Arhgef40 (Rho guanine nucleotide exchange factor 40), Mus musculus [Q3UPH7]

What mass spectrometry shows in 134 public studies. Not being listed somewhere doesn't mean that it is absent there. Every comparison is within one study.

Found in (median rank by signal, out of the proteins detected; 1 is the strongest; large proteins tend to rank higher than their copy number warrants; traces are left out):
* calvarial osteoblasts | rank 590 of 4800 (1 study)
* ML-1 cells | rank 1300 of 7000 (1 study)
* fibroblasts | rank 1500 of 7900 (1 study)
* subcutaneous adipose tissue | rank 1700 of 8700 (1 study)
* LLC cells | rank 1300 of 5500 (1 study)
* podocytes | rank 1600 of 7400 (1 study)
* visceral adipose tissue | rank 1800 of 8700 (1 study)
* lung fibroblasts | rank 2000 of 7100 (1 study)
* cortical astrocytes | rank 2100 of 6500 (1 study)
* kidney tubules | rank 2100 of 6600 (1 study)
* bEnd.3 cells | rank 1900 of 5300 (2 studies, 850 to 3000)
* Hepa 1-6 cells | rank 2100 of 6100 (2 studies, 1800 to 2400)
* fetal liver HSPCs | rank 1700 of 3800 (1 study)
* mIMCD3 cells | rank 2100 of 5400 (1 study)
* iKras PDAC cells | rank 2000 of 5100 (1 study)
* embryo head | rank 2500 of 7400 (1 study)
* tenocytes | rank 2300 of 6200 (1 study)
* glomeruli | rank 3000 of 9700 (1 study)
* posterior presomitic mesoderm | rank 2600 of 7400 (1 study)
* brown adipose tissue | rank 2700 of 7900 (1 study)
* anterior presomitic mesoderm | rank 2600 of 7500 (1 study)
* muscle stem cells | rank 2500 of 6900 (1 study)
* somites | rank 2700 of 7500 (1 study)
* lung adenocarcinoma cells | rank 2300 of 5500 (1 study)
* C2C12 cells | rank 2500 of 6100 (2 studies, 2000 to 3000)
* E0771 cells | rank 2500 of 6000 (1 study)
* MH22a cells | rank 2600 of 6300 (1 study)
* CLU177 cells | rank 2100 of 4100 (1 study)
* pericytes | rank 2300 of 5000 (1 study)
* glomerulus | rank 2600 of 6100 (3 studies, 970 to 3600)
* NSC-34 cells | rank 2700 of 6300 (1 study)
* embryonic fibroblasts | rank 2700 of 6400 (19 studies, middle half 1700 to 3000)
* dorsal root ganglion | rank 3300 of 8800 (2 studies, 2900 to 3600)
* hepatoma cells | rank 3400 of 8600 (1 study)
* primary myoblasts | rank 2700 of 5000 (2 studies, 2600 to 2800)
* spinal cord neural stem cells | rank 2800 of 5400 (1 study)
* pancreatic cancer cells | rank 3400 of 7100 (1 study)
* sciatic nerve | rank 3500 of 7000 (3 studies, 1600 to 4100)
* skin fibroblasts | rank 3100 of 5400 (1 study)
* spinal cord stem cell cultures | rank 2900 of 4900 (1 study)
* retina | rank 3600 of 7300 (1 study)
* cardiac outflow tract | rank 3400 of 6200 (1 study)
* spinal cord macrophages | rank 3900 of 8400 (1 study)
* pancreatic islets | rank 3300 of 5900 (1 study)
* NIH-3T3 cells | rank 3600 of 6800 (2 studies, 3400 to 3700)
* astrocytes | rank 3600 of 6800 (2 studies, 3200 to 3900)
* kidney glomerulus | rank 4200 of 8800 (1 study)
* CD8+ T cells | rank 3900 of 7700 (2 studies, 3000 to 4800)
* spleen | rank 4200 of 8600 (2 studies, 2700 to 5700)
* RAW264.7 cells | rank 3300 of 4900 (1 study)
* striatum | rank 4400 of 8800 (1 study)
* primary neurons | rank 4500 of 9200 (1 study)
* microglia | rank 4000 of 7000 (5 studies, 2600 to 6000)
* LM3 cells | rank 3600 of 5800 (1 study)
* colon epithelial cells | rank 3800 of 6200 (2 studies, 2900 to 4700)
* thalamus | rank 4600 of 8800 (1 study)
* lung tumor | rank 3700 of 5500 (1 study)
* small cell lung cancer cells | rank 3800 of 5700 (1 study)
* thoracic aorta | rank 4500 of 7900 (1 study)
* testis | rank 4800 of 8900 (2 studies, 4700 to 4900)
* Neuro-2a cells | rank 4300 of 7200 (2 studies, 4200 to 4500)
* gonadal adipose tissue | rank 4100 of 6400 (1 study)
* B16-F10 cells | rank 4400 of 7400 (1 study)
* spinal cord | rank 4300 of 6900 (1 study)
* brain | rank 5000 of 9400 (3 studies, 4900 to 5500)
* head | rank 4000 of 5800 (1 study)
* lung | rank 4500 of 7000 (7 studies, 3600 to 6000)
* stomach | rank 4500 of 7100 (1 study)
* cortex | rank 4400 of 6700 (1 study)
* hippocampal neurons | rank 4800 of 8000 (1 study)
* subcutaneous white adipose tissue | rank 4200 of 6100 (1 study)
* N9 microglia | rank 4400 of 6300 (1 study)
* hippocampus | rank 4600 of 6800 (1 study)
* kidney | rank 4800 of 7400 (3 studies, 3800 to 5500)
* ovary | rank 5100 of 7900 (1 study)
* gonadal white adipocytes | rank 5000 of 7600 (1 study)
* liver | rank 5000 of 7700 (10 studies, middle half 3600 to 5500)
* cerebral cortex | rank 5400 of 8600 (1 study)
* cultured microglia | rank 4900 of 7000 (1 study)
* blood progenitor cells | rank 5700 of 8300 (1 study)

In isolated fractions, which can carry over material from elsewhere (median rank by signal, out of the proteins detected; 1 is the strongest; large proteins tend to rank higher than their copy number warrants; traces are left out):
* brain endothelial cells, extracellular vesicles | rank 1400 of 4900 (1 study)
* C2C12 cells, cytoplasm | rank 1700 of 6900 (1 study)

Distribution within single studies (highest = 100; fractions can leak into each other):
* sciatic nerve 100, dorsal root ganglion 40, dorsal spinal cord 9
* fractions of 4T1 cells: small extracellular vesicles 100, large extracellular vesicles 98, blebbisomes 56, 2800 g pellet 38, down to motile vesicles 25

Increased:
* Ybx1 shRNA knockdown vs non-targeting shRNA [mouse Ba/F3 pro-B cells expressing JAK2 V617F]: 1.6x (n=4)
* quizartinib (24 h) vs untreated [mouse Ba/F3 cells expressing FLT3-ITD with the insertion in the tyrosine kinase domain]: 1.7x (n=4)
* 120 h vs 0 h [mouse embryonic stem cell-derived gastruloids]: 1.9x (n=3)
* ethanol vs untreated, in wild-type cells [mouse kidney medullary (KM) cells]: 2.6x (n=3)
* 32 °C vs 37 °C, both in 350 mOsm/l medium [quiescent primary lung fibroblasts from mice, grown to confluence in culture]: 1.4x (n=2)
* tirapazamine-resistant subline (kept in 5 µM tirapazamine) vs parental line [mouse MH22a hepatoma cells]: 1.3x (n=3)
* Tmed6 knockdown vs control [mouse MIN6 pancreatic beta-cells]: 1.7x (n=4)
* CpG vs mock [MutuDC dendritic cell line from mouse]: 2.7x (n=3)
* Erk1 R84H vs wild-type Erk1, day 3 [NIH3T3 mouse fibroblast stable clones expressing human Erk1]: 1.9x (n=3)
* cerulein-induced acute pancreatitis vs sham [pancreas of mice]: 1.8x (n=6)
* HDAC1 knockout vs wild type, under classical Th2 polarisation [in vitro polarised CD4+ T cells from spleen and lymph nodes of mice]: 3.3x (n=4)
* HDAC1 knockout vs wild type, under pathogenic Th2 polarisation [in vitro polarised CD4+ T cells from spleen and lymph nodes of mice]: 2.9x (n=3)

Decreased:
* day 3 vs day 0 of reprogramming, wild-type [mouse embryonic fibroblasts and early iPSC colonies during reprogramming with Yamanaka factors]: 2.2x (n=3)
* day 3 vs day 0 of reprogramming, CYLD-deficient [mouse embryonic fibroblasts and early iPSC colonies during reprogramming with Yamanaka factors]: 3x (n=3)
* 4 weeks vs 1 week of age [kidney of C57BL/6J mice]: 2.1x (n=10)
* E15.5 vs E14 [neocortex lysate of CD-1 mice]: 1.5x (n=3)
* 4 weeks vs 1 week of age [spleen of C57BL/6J mice]: 1.8x (n=10)

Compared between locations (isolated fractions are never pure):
* MoVes vs small EVs [extracellular vesicles from mouse 4T1 breast cancer cells]: 3.2x lower (n=3)
* MoVes vs large EVs [extracellular vesicles from mouse 4T1 breast cancer cells]: 4.1x lower (n=3)
* dorsal spinal cord vs dorsal root ganglia [Mus musculus]: 4.1x lower (n=6)
* epithelial cell-enriched fraction vs whole jejunum tissue [Mus musculus]: 1.8x higher (n=9)

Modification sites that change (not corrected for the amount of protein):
* S1080 phosphorylation (Q3UPH7): chronic insulin vs untreated, both insulin-stimulated [mouse 3T3-L1 adipocytes differentiated in culture]: 2x lower (n=4)
* S1080 phosphorylation (Q3UPH7): dexamethasone vs untreated, both insulin-stimulated [mouse 3T3-L1 adipocytes differentiated in culture]: 1.6x lower (n=4)
* S1080 phosphorylation (Q3UPH7): 4OHT induction of cRAF-ErT2 (2 h) vs non-induced, both with DMSO [Erk1-knockout, Erk2-null mouse embryonic stem cells expressing analogue-sensitive Erk2 Q103A and inducible cRAF-ErT2]: 1.6x higher (n=3)
* S1080 phosphorylation (Q3UPH7): 1-NM-PP1 vs DMSO pretreatment, both with 4OHT induction [Erk1-knockout, Erk2-null mouse embryonic stem cells expressing analogue-sensitive Erk2 Q103A and inducible cRAF-ErT2]: 2.1x lower (n=3)
* S1080 phosphorylation (Q3UPH7): 450 mOsm/l medium vs 350 mOsm/l control, both at 37 °C [quiescent primary lung fibroblasts from mice, grown to confluence in culture]: 1.7x higher (n=2)
* S1080 phosphorylation (Q3UPH7): Fgfr2 lacking exon 18 overexpression vs GFP [mouse NMuMG mammary epithelial cells stably expressing the indicated construct]: 2.2x higher (n=4)
* S1080 phosphorylation (Q3UPH7): Fgfr2 lacking exon 18 vs full-length Fgfr2 [mouse NMuMG mammary epithelial cells stably expressing the indicated construct]: 2x higher (n=4)
* S1436 phosphorylation (Q3UPH7): p38a deletion (4-hydroxytamoxifen) vs ethanol vehicle [mouse mammary tumour cells with a conditional p38a (Mapk14) allele, SILAC-labelled cultures, phosphopeptide-enriched]: 1.8x higher (n=7)
* S1436 phosphorylation (Q3UPH7): Fgfr2 lacking exon 18 vs full-length Fgfr2 [mouse NMuMG mammary epithelial cells stably expressing the indicated construct]: 2.8x higher (n=4)
* S1441 phosphorylation (Q3UPH7): Fgfr2 lacking exon 18 vs full-length Fgfr2 [mouse NMuMG mammary epithelial cells stably expressing the indicated construct]: 2.8x higher (n=4)
* S1472 phosphorylation (Q3UPH7): insulin stimulation vs no insulin, both untreated [3T3-L1 adipocytes differentiated in culture from fibroblasts]: 2.5x higher (n=4)
* S1472 phosphorylation (Q3UPH7): insulin (100 nM, 10 min) vs no insulin, in control cells [mouse 3T3-L1 adipocytes differentiated in culture]: 1.9x higher (n=6)
* S1472 phosphorylation (Q3UPH7): p38a deletion (4-hydroxytamoxifen) vs ethanol vehicle [mouse mammary tumour cells with a conditional p38a (Mapk14) allele, SILAC-labelled cultures, phosphopeptide-enriched]: 2.4x higher (n=7)
* S1472 phosphorylation (Q3UPH7): Fgfr2 lacking exon 18 overexpression vs GFP [mouse NMuMG mammary epithelial cells stably expressing the indicated construct]: 2.2x higher (n=4)
* S1472 phosphorylation (Q3UPH7): Fgfr2 lacking exon 18 vs full-length Fgfr2 [mouse NMuMG mammary epithelial cells stably expressing the indicated construct]: 1.7x higher (n=4)
* S1472 phosphorylation (Q3UPH7): Fgfr2 lacking exon 18 fused to Bicc1 vs full-length Fgfr2 fused to Bicc1 [mouse NMuMG mammary epithelial cells stably expressing the indicated construct]: 1.7x higher (n=3)
* S1478 phosphorylation (Q3UPH7): EPO vs untreated, wild-type JAK2 [mouse Ba/F3 pro-B cells expressing JAK2]: quantified only in WT untreated (n=4)
* S1478 phosphorylation (Q3UPH7): MEK inhibitor vs DMSO [mouse Ba/F3 pro-B cells expressing JAK2 V617F]: quantified only in DMSO (n=4)
* S1478 phosphorylation (Q3UPH7): p38a deletion (4-hydroxytamoxifen) vs ethanol vehicle [mouse mammary tumour cells with a conditional p38a (Mapk14) allele, SILAC-labelled cultures, phosphopeptide-enriched]: 1.9x higher (n=7)
* S1485 phosphorylation (Q3UPH7): JAK2 V617F vs wild-type JAK2, both untreated [mouse Ba/F3 pro-B cells expressing JAK2]: 4.9x higher (n=4)
* S1485 phosphorylation (Q3UPH7): EPO vs untreated, wild-type JAK2 [mouse Ba/F3 pro-B cells expressing JAK2]: 4x higher (n=4)
* S1485 phosphorylation (Q3UPH7): ruxolitinib and EPO vs EPO alone, wild-type JAK2 [mouse Ba/F3 pro-B cells expressing JAK2]: 1.6x higher (n=4)
* S1485 phosphorylation (Q3UPH7): 32 °C vs 37 °C, both in 350 mOsm/l medium [quiescent primary lung fibroblasts from mice, grown to confluence in culture]: 1.3x higher (n=2)
* S1485 phosphorylation (Q3UPH7): Fgfr2 lacking exon 18 overexpression vs GFP [mouse NMuMG mammary epithelial cells stably expressing the indicated construct]: 1.7x higher (n=4)
* S1489 phosphorylation (Q3UPH7): insulin (100 nM, 10 min) vs no insulin, in dexamethasone-treated cells [mouse 3T3-L1 adipocytes differentiated in culture]: 32x lower (n=4)
* S1489 phosphorylation (Q3UPH7): dexamethasone vs untreated, both insulin-stimulated [mouse 3T3-L1 adipocytes differentiated in culture]: 77x lower (n=4)
* S1495 phosphorylation (Q3UPH7): dexamethasone vs untreated, both unstimulated [mouse 3T3-L1 adipocytes differentiated in culture]: 2.2x lower (n=4)
* S226 phosphorylation (Q3UPH7): Ybx1 shRNA knockdown vs non-targeting shRNA [mouse Ba/F3 pro-B cells expressing JAK2 V617F]: 1.6x lower (n=4)
* S226 phosphorylation (Q3UPH7): p38a deletion (4-hydroxytamoxifen) vs ethanol vehicle [mouse mammary tumour cells with a conditional p38a (Mapk14) allele, SILAC-labelled cultures, phosphopeptide-enriched]: 1.9x higher (n=7)
* S395 phosphorylation (Q3UPH7): EPO vs untreated, wild-type JAK2 [mouse Ba/F3 pro-B cells expressing JAK2]: 1.9x lower (n=4)
* S397 phosphorylation (Q3UPH7): Fgfr2 lacking exon 18 overexpression vs GFP [mouse NMuMG mammary epithelial cells stably expressing the indicated construct]: 3.1x higher (n=4)
* S397 phosphorylation (Q3UPH7): Fgfr2 lacking exon 18 vs full-length Fgfr2 [mouse NMuMG mammary epithelial cells stably expressing the indicated construct]: 2.5x higher (n=4)
* S959 phosphorylation (Q3UPH7): BCNU and auranofin (2 h) vs untreated, both without insulin [3T3-L1 adipocytes differentiated in culture from fibroblasts]: 2.2x lower (n=4)
* S959 phosphorylation (Q3UPH7): BCNU and auranofin (2 h) vs untreated, both stimulated with insulin [3T3-L1 adipocytes differentiated in culture from fibroblasts]: 2.3x lower (n=4)
* S959 phosphorylation (Q3UPH7): dexamethasone vs untreated, both unstimulated [mouse 3T3-L1 adipocytes differentiated in culture]: 2.3x lower (n=4)
* S959 phosphorylation (Q3UPH7): ruxolitinib and EPO vs EPO alone, wild-type JAK2 [mouse Ba/F3 pro-B cells expressing JAK2]: 1.7x higher (n=4)
* S959 phosphorylation (Q3UPH7): 72 h of epiblast-like cell induction vs untreated [mouse embryonic stem cells (E14TG2a) differentiated towards epiblast-like cells]: 2.6x higher (n=4)
* S959 phosphorylation (Q3UPH7): etoposide (0.5 µM, 4 h) vs untreated [mouse embryonic stem cells grown in SILAC medium]: 1.9x higher (n=2)
* S959 phosphorylation (Q3UPH7): ErbB2 knock-in with ERRα knockout vs wild type [hearts of 15-week-old male FVB mice]: quantified only in KI:KO (n=5)
* S959 phosphorylation (Q3UPH7): 32 °C vs 37 °C, both in 350 mOsm/l medium [quiescent primary lung fibroblasts from mice, grown to confluence in culture]: 1.4x higher (n=2)
* S959 phosphorylation (Q3UPH7): Fgfr2 lacking exon 18 overexpression vs GFP [mouse NMuMG mammary epithelial cells stably expressing the indicated construct]: 1.9x higher (n=4)
* S970 phosphorylation (Q3UPH7): BCNU and auranofin (2 h) vs untreated, both stimulated with insulin [3T3-L1 adipocytes differentiated in culture from fibroblasts]: 2x higher (n=4)
* S970 phosphorylation (Q3UPH7): insulin stimulation vs no insulin, both untreated [3T3-L1 adipocytes differentiated in culture from fibroblasts]: quantified only in control insulin (n=4)
* S994 phosphorylation (Q3UPH7): Fgfr2 lacking exon 18 fused to Bicc1 vs full-length Fgfr2 fused to Bicc1 [mouse NMuMG mammary epithelial cells stably expressing the indicated construct]: 1.6x higher (n=3)
* S995 phosphorylation (Q3UPH7): Ybx1 shRNA knockdown vs non-targeting shRNA [mouse Ba/F3 pro-B cells expressing JAK2 V617F]: 1.7x higher (n=4)
* S995 phosphorylation (Q3UPH7): Fgfr2 lacking exon 18 overexpression vs GFP [mouse NMuMG mammary epithelial cells stably expressing the indicated construct]: quantified only in Fgfr2-dE18 (n=4)
* S995 phosphorylation (Q3UPH7): Fgfr2 lacking exon 18 vs full-length Fgfr2 [mouse NMuMG mammary epithelial cells stably expressing the indicated construct]: quantified only in Fgfr2-dE18 (n=4)
* S995 phosphorylation (Q3UPH7): Fgfr2 lacking exon 18 fused to Bicc1 vs full-length Fgfr2 fused to Bicc1 [mouse NMuMG mammary epithelial cells stably expressing the indicated construct]: 1.6x higher (n=3)
* T1072 phosphorylation (Q3UPH7): full-length Fgfr2 overexpression vs GFP [mouse NMuMG mammary epithelial cells stably expressing the indicated construct]: 1.6x higher (n=4)
* T1072 phosphorylation (Q3UPH7): Fgfr2 lacking exon 18 overexpression vs GFP [mouse NMuMG mammary epithelial cells stably expressing the indicated construct]: 2.8x higher (n=4)
* T1072 phosphorylation (Q3UPH7): Fgfr2 lacking exon 18 vs full-length Fgfr2 [mouse NMuMG mammary epithelial cells stably expressing the indicated construct]: 1.7x higher (n=4)
* T1072 phosphorylation (Q3UPH7): Fgfr2 lacking exon 18 fused to Bicc1 vs full-length Fgfr2 fused to Bicc1 [mouse NMuMG mammary epithelial cells stably expressing the indicated construct]: 1.6x higher (n=3)
* T1494 phosphorylation (Q3UPH7): dexamethasone vs untreated, both unstimulated [mouse 3T3-L1 adipocytes differentiated in culture]: 3x lower (n=4)
* Y242 phosphorylation (Q3UPH7): Fgfr2 lacking exon 18 overexpression vs GFP [mouse NMuMG mammary epithelial cells stably expressing the indicated construct]: quantified only in Fgfr2-dE18 (n=4)
* Y242 phosphorylation (Q3UPH7): Fgfr2 lacking exon 18 vs full-length Fgfr2 [mouse NMuMG mammary epithelial cells stably expressing the indicated construct]: 2.2x higher (n=4)